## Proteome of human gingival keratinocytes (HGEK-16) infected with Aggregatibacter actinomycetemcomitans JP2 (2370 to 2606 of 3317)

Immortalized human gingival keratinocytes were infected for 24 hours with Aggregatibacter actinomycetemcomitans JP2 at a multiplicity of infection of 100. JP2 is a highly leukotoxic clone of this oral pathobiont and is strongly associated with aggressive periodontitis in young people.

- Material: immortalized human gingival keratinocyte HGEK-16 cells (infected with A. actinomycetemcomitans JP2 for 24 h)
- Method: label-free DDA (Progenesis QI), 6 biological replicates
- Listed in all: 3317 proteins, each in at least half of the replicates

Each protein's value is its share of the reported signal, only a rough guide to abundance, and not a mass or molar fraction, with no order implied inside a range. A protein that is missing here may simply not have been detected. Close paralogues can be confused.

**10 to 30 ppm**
gene	name	organism
AAMP	Angio-associated migratory cell protein	Homo sapiens
ABCF2	ATP-binding cassette sub-family F member 2	Homo sapiens
aceE	Pyruvate dehydrogenase E1 component	Homo sapiens
ackA	Acetate kinase	Aggregatibacter actinomycetemcomitans
ACOT13	Acyl-coenzyme A thioesterase 13	Homo sapiens
ACSL4	Long-chain-fatty-acid--CoA ligase 4	Homo sapiens
ACT75_03125	Superoxide dismutase	Aggregatibacter actinomycetemcomitans
ACT75_04980	HU family DNA-binding protein	Aggregatibacter actinomycetemcomitans
ADAM10	Disintegrin and metalloproteinase domain-containing protein 10	Homo sapiens
ADAM9	Disintegrin and metalloproteinase domain-containing protein 9	Homo sapiens
ADJ80_03605	TonB-dependent receptor	Aggregatibacter actinomycetemcomitans
ADJ80_05105	Pyruvate formate-lyase	Aggregatibacter actinomycetemcomitans
ADJ80_05595	3-hydroxyisobutyrate dehydrogenase	Aggregatibacter actinomycetemcomitans
ADSL	Adenylosuccinate lyase	Homo sapiens
AFDN	Afadin	Homo sapiens
AGL	Glycogen debranching enzyme	Homo sapiens
AHCTF1	Protein ELYS	Homo sapiens
AHCYL1	S-adenosylhomocysteine hydrolase-like protein 1	Homo sapiens
AK6	Adenylate kinase isoenzyme 6	Homo sapiens
ANLN	Anillin	Homo sapiens
AP3M1	AP-3 complex subunit mu-1	Homo sapiens
APOOL	MICOS complex subunit MIC27	Homo sapiens
APP	Amyloid-beta precursor protein	Homo sapiens
ARHGEF7	Rho guanine nucleotide exchange factor 7	Homo sapiens
ARL2BP	ADP-ribosylation factor-like protein 2-binding protein	Homo sapiens
ARPC3	Actin-related protein 2/3 complex subunit 3	Homo sapiens
ASL	Argininosuccinate lyase	Homo sapiens
ATG5	Autophagy protein 5	Homo sapiens
ATP2B1	Plasma membrane calcium-transporting ATPase 1	Homo sapiens
ATP6AP1	V-type proton ATPase subunit S1	Homo sapiens
AUP1	Lipid droplet-regulating VLDL assembly factor AUP1	Homo sapiens
CBR3	Carbonyl reductase [NADPH] 3	Homo sapiens
CDC123	Translation initiation factor eIF2 assembly protein	Homo sapiens
CDC34	Ubiquitin-conjugating enzyme E2 R1	Homo sapiens
CDCP1	CUB domain-containing protein 1	Homo sapiens
CDK6	Cyclin-dependent kinase 6	Homo sapiens
CEP290	Centrosomal protein of 290 kDa	Homo sapiens
CETN2	Centrin-2	Homo sapiens
CFDP1	Craniofacial development protein 1	Homo sapiens
CHMP2B	Charged multivesicular body protein 2b	Homo sapiens
CIAO2B	Cytosolic iron-sulfur assembly component 2B	Homo sapiens
CKS2	Cyclin-dependent kinases regulatory subunit 2	Homo sapiens
COPS6	COP9 signalosome complex subunit 6	Homo sapiens
CPSF3	Cleavage and polyadenylation specificity factor subunit 3	Homo sapiens
CPT2	Carnitine O-palmitoyltransferase 2, mitochondrial	Homo sapiens
CWC15	Spliceosome-associated protein CWC15 homolog	Homo sapiens
CYGB	Cytoglobin	Homo sapiens
dapA	4-hydroxy-tetrahydrodipicolinate synthase	Aggregatibacter actinomycetemcomitans
DDX20	Probable ATP-dependent RNA helicase DDX20	Homo sapiens
DDX41	Probable ATP-dependent RNA helicase DDX41	Homo sapiens
DDX54	ATP-dependent RNA helicase DDX54	Homo sapiens
DHX29	ATP-dependent RNA helicase DHX29	Homo sapiens
DIMT1	Dimethyladenosine transferase	Homo sapiens
DIP2B	Disco-interacting protein 2 homolog B	Homo sapiens
DKC1	H/ACA ribonucleoprotein complex subunit DKC1	Homo sapiens
DLG1	Disks large homolog 1	Homo sapiens
DNAJB2	DnaJ homolog subfamily B member 2	Homo sapiens
DNAJC13	DnaJ homolog subfamily C member 13	Homo sapiens
DNMT1	DNA (cytosine-5)-methyltransferase 1	Homo sapiens
DNTTIP2	Deoxynucleotidyltransferase terminal-interacting protein 2	Homo sapiens
DOCK6	Dedicator of cytokinesis protein 6	Homo sapiens
DOCK7	Dedicator of cytokinesis protein 7	Homo sapiens
DPP9	Dipeptidyl peptidase 9	Homo sapiens
DPV99_10560	DUF541 domain-containing protein	Aggregatibacter actinomycetemcomitans
DYNC1LI1	Cytoplasmic dynein 1 light intermediate chain 1	Homo sapiens
ENO3	Beta-enolase	Homo sapiens
ERC1	ELKS/Rab6-interacting/CAST family member 1	Homo sapiens
ESYT2	Extended synaptotagmin-2	Homo sapiens
EVPL	Envoplakin	Homo sapiens
FAH	Fumarylacetoacetase	Homo sapiens
FAM177A1	Protein FAM177A1	Homo sapiens
FAR1	Fatty acyl-CoA reductase 1	Homo sapiens
FERMT2	Fermitin family homolog 2	Homo sapiens
FGFBP1	Fibroblast growth factor-binding protein 1	Homo sapiens
FHL3	Four and a half LIM domains protein 3	Homo sapiens
FLG2	Filaggrin-2	Homo sapiens
FLYWCH2	FLYWCH family member 2	Homo sapiens
FNDC3A	Fibronectin type-III domain-containing protein 3A	Homo sapiens
FTO	Alpha-ketoglutarate-dependent dioxygenase FTO	Homo sapiens
ftsZ	Cell division protein FtsZ	Aggregatibacter actinomycetemcomitans
GALK1	Galactokinase	Homo sapiens
GALNT6	Polypeptide N-acetylgalactosaminyltransferase 6	Homo sapiens
GBE1	1,4-alpha-glucan-branching enzyme	Homo sapiens
GCDH	Glutaryl-CoA dehydrogenase, mitochondrial	Homo sapiens
GLA	Alpha-galactosidase A	Homo sapiens
GLG1/DNAH5	Golgi apparatus protein 1	Homo sapiens
glgC	Glucose-1-phosphate adenylyltransferase	Aggregatibacter actinomycetemcomitans
GNL1	Guanine nucleotide-binding protein-like 1	Homo sapiens
GOLIM4	Golgi integral membrane protein 4	Homo sapiens
GPKOW	G-patch domain and KOW motifs-containing protein	Homo sapiens
GPN1	GPN-loop GTPase 1	Homo sapiens
groES	10 kDa chaperonin	Aggregatibacter actinomycetemcomitans
GTF2F1	General transcription factor IIF subunit 1	Homo sapiens
H2AC21	Histone H2A type 2-B	Homo sapiens
HCCS	Holocytochrome c-type synthase	Homo sapiens
HDDC2	5'-deoxynucleotidase HDDC2	Homo sapiens
HEXIM1	Protein HEXIM1	Homo sapiens
HMPREF9335_00431	Uncharacterized protein	Aggregatibacter actinomycetemcomitans
HOOK3	Protein Hook homolog 3	Homo sapiens
HPCAL1	Hippocalcin-like protein 1	Homo sapiens
HRNR	Hornerin	Homo sapiens
IAH1	Isoamyl acetate-hydrolyzing esterase 1 homolog	Homo sapiens
IFIH1	Interferon-induced helicase C domain-containing protein 1	Homo sapiens
IFIT2	Interferon-induced protein with tetratricopeptide repeats 2	Homo sapiens
iscS	Cysteine desulfurase IscS	Aggregatibacter actinomycetemcomitans
ISCU	Iron-sulfur cluster assembly enzyme ISCU	Homo sapiens
ISY1	Pre-mRNA-splicing factor ISY1 homolog	Homo sapiens
KCTD5	BTB/POZ domain-containing protein KCTD5	Homo sapiens
KDELC2	KDEL motif-containing protein 2	Homo sapiens
KDSR	3-ketodihydrosphingosine reductase	Homo sapiens
KIAA1217	Sickle tail protein homolog	Homo sapiens
KIF2C	Kinesin-like protein KIF2C	Homo sapiens
LACTB2	Endoribonuclease LACTB2	Homo sapiens
LARP7	La-related protein 7	Homo sapiens
LRBA	Lipopolysaccharide-responsive and beige-like anchor protein	Homo sapiens
LRRC8E/LRRC8C	Volume-regulated anion channel subunit LRRC8E	Homo sapiens
LUC7L3	Luc7-like protein 3	Homo sapiens
MAIP1	m-AAA protease-interacting protein 1, mitochondrial	Homo sapiens
MAOA	Amine oxidase [flavin-containing] A	Homo sapiens
MCAM	Cell surface glycoprotein MUC18	Homo sapiens
mdh	Malate dehydrogenase	Aggregatibacter actinomycetemcomitans
MGME1	Mitochondrial genome maintenance exonuclease 1	Homo sapiens
MINK1	Misshapen-like kinase 1	Homo sapiens
MKKS	Alternative protein MKKS	Homo sapiens
MOCS2	Molybdopterin synthase sulfur carrier subunit	Homo sapiens
MPI	Mannose-6-phosphate isomerase	Homo sapiens
MPST	3-mercaptopyruvate sulfurtransferase	Homo sapiens
MRE11	Double-strand break repair protein MRE11	Homo sapiens
MRPL24	Large ribosomal subunit protein uL24m	Homo sapiens
MRPL30	Large ribosomal subunit protein uL30m	Homo sapiens
MRPL37	Large ribosomal subunit protein mL37	Homo sapiens
MRPL47	Large ribosomal subunit protein uL29m	Homo sapiens
MRPL54	Large ribosomal subunit protein mL54	Homo sapiens
MRPL9	Large ribosomal subunit protein bL9m	Homo sapiens
MRPS23	Small ribosomal subunit protein mS23	Homo sapiens
MRPS31	Small ribosomal subunit protein mS31	Homo sapiens
MSH2	DNA mismatch repair protein Msh2	Homo sapiens
MSH6	DNA mismatch repair protein Msh6	Homo sapiens
MTX1	Metaxin-1	Homo sapiens
NFYC	Nuclear transcription factor Y subunit gamma	Homo sapiens
NHLRC2	NHL repeat-containing protein 2	Homo sapiens
NIP7	60S ribosome subunit biogenesis protein NIP7 homolog	Homo sapiens
NLE1	Notchless protein homolog 1	Homo sapiens
NOL7	Nucleolar protein 7	Homo sapiens
NRBF2	Nuclear receptor-binding factor 2	Homo sapiens
NUDT16L1	Tudor-interacting repair regulator protein	Homo sapiens
NUMB	Protein numb homolog	Homo sapiens
NUP50	Nuclear pore complex protein Nup50	Homo sapiens
NUP58	Nucleoporin p58/p45	Homo sapiens
NUP88	Nuclear pore complex protein Nup88	Homo sapiens
OSGEP	tRNA N6-adenosine threonylcarbamoyltransferase	Homo sapiens
pal	Peptidoglycan-associated protein	Aggregatibacter actinomycetemcomitans
PBK	Lymphokine-activated killer T-cell-originated protein kinase	Homo sapiens
PDCD11	Protein RRP5 homolog	Homo sapiens
PES1	Pescadillo homolog	Homo sapiens
PEX19	Peroxisomal biogenesis factor 19	Homo sapiens
PIGS	GPI-anchor transamidase component PIGS	Homo sapiens
PKP1	Plakophilin-1	Homo sapiens
PLAU	Urokinase-type plasminogen activator	Homo sapiens
PLPBP	Pyridoxal phosphate homeostasis protein	Homo sapiens
PPM1F	Protein phosphatase 1F	Homo sapiens
PRKAR2A	cAMP-dependent protein kinase type II-alpha regulatory subunit	Homo sapiens
PRPSAP1	Phosphoribosyl pyrophosphate synthase-associated protein 1	Homo sapiens
PRRC2A	Protein PRRC2A	Homo sapiens
PSME3IP1	PSME3-interacting protein	Homo sapiens
PUM3	Pumilio homolog 3	Homo sapiens
RANBP3	Ran-binding protein 3	Homo sapiens
RBM10	RNA-binding protein 10	Homo sapiens
RBM28	RNA-binding protein 28	Homo sapiens
RETREG3	Reticulophagy regulator 3	Homo sapiens
RFC3	Replication factor C subunit 3	Homo sapiens
RHOT2	Mitochondrial Rho GTPase 2	Homo sapiens
RIC8A	Chaperone Ric-8A	Homo sapiens
rplB	50S ribosomal protein L2	Aggregatibacter actinomycetemcomitans
rplF	50S ribosomal protein L6	Aggregatibacter actinomycetemcomitans
rplO	50S ribosomal protein L15	Aggregatibacter actinomycetemcomitans
RPS6KA3	Ribosomal protein S6 kinase alpha-3	Homo sapiens
rpsH	30S ribosomal protein S8	Aggregatibacter actinomycetemcomitans
RSRC1	Serine/Arginine-related protein 53	Homo sapiens
RSRC2	Arginine/serine-rich coiled-coil protein 2	Homo sapiens
RTF1	RNA polymerase-associated protein RTF1 homolog	Homo sapiens
S100A7	Protein S100-A7	Homo sapiens
SAMHD1	Deoxynucleoside triphosphate triphosphohydrolase SAMHD1	Homo sapiens
SCAMP1	Secretory carrier-associated membrane protein 1	Homo sapiens
SCC1398_0204385	Uncharacterized protein	Aggregatibacter actinomycetemcomitans
SCC1398_0204500	Acetyltransferase component of pyruvate dehydrogenase complex	Aggregatibacter actinomycetemcomitans
SCC1398_0206600	Ferritin	Aggregatibacter actinomycetemcomitans
SCYL1	N-terminal kinase-like protein	Homo sapiens
SEC16A	Protein transport protein Sec16A	Homo sapiens
SLC25A12	Calcium-binding mitochondrial carrier protein Aralar1	Homo sapiens
SLC30A1	Proton-coupled zinc antiporter SLC30A1	Homo sapiens
SLC38A1	Sodium-coupled neutral amino acid symporter 1	Homo sapiens
SLC44A1	Choline transporter-like protein 1	Homo sapiens
SMIM20	Small integral membrane protein 20	Homo sapiens
SNF8	Vacuolar-sorting protein SNF8	Homo sapiens
SNRPE	Small nuclear ribonucleoprotein E	Homo sapiens
SPECC1L	Cytospin-A	Homo sapiens
SPTBN2	Spectrin beta chain, non-erythrocytic 2	Homo sapiens
SSH3	Protein phosphatase Slingshot homolog 3	Homo sapiens
STAG1	Cohesin subunit SA-1	Homo sapiens
STARD10	START domain-containing protein 10	Homo sapiens
STAT2	Signal transducer and activator of transcription 2	Homo sapiens
STAT6	Signal transducer and activator of transcription 6	Homo sapiens
STK10	Serine/threonine-protein kinase 10	Homo sapiens
STK3	Serine/threonine-protein kinase 3	Homo sapiens
STUB1	E3 ubiquitin-protein ligase CHIP	Homo sapiens
SYMPK	Symplekin	Homo sapiens
SYNE2	Nesprin-2	Homo sapiens
TBCD	Tubulin-specific chaperone D	Homo sapiens
THOC5	THO complex subunit 5	Homo sapiens
TIMM8B	Mitochondrial import inner membrane translocase subunit Tim8 B	Homo sapiens
TLN2	Talin-2	Homo sapiens
TMED1	Transmembrane emp24 domain-containing protein 1	Homo sapiens
TMEM87A/TOGARAM2	Transmembrane protein 87A	Homo sapiens
TP53I3	Quinone oxidoreductase PIG3	Homo sapiens
TP63	Tumor protein 63	Homo sapiens
TPMT	Thiopurine S-methyltransferase	Homo sapiens
TPP1	Tripeptidyl-peptidase 1	Homo sapiens
tpx	Thiol peroxidase	Aggregatibacter actinomycetemcomitans
TRIM21	E3 ubiquitin-protein ligase TRIM21	Homo sapiens
TRIM32	E3 ubiquitin-protein ligase TRIM32	Homo sapiens
TSNAX	Translin-associated protein X	Homo sapiens
TSR1	Pre-rRNA-processing protein TSR1 homolog	Homo sapiens
TSTD1	Thiosulfate:glutathione sulfurtransferase	Homo sapiens
TYMS	Thymidylate synthase	Homo sapiens
URI1	Unconventional prefoldin RPB5 interactor 1	Homo sapiens
USP15	Ubiquitin carboxyl-terminal hydrolase 15	Homo sapiens
UTP15	U3 small nucleolar RNA-associated protein 15 homolog	Homo sapiens
XPO7	Exportin-7	Homo sapiens
XRCC1	DNA repair protein XRCC1	Homo sapiens
YES1	Tyrosine-protein kinase Yes	Homo sapiens
YTHDF1	YTH domain-containing family protein 1	Homo sapiens
YTHDF2	YTH domain-containing family protein 2	Homo sapiens
YY1	Transcriptional repressor protein YY1	Homo sapiens
ZC3H11A	Zinc finger CCCH domain-containing protein 11A	Homo sapiens
ZNF598	E3 ubiquitin-protein ligase ZNF598	Homo sapiens
ZNF622	Cytoplasmic 60S subunit biogenesis factor ZNF622	Homo sapiens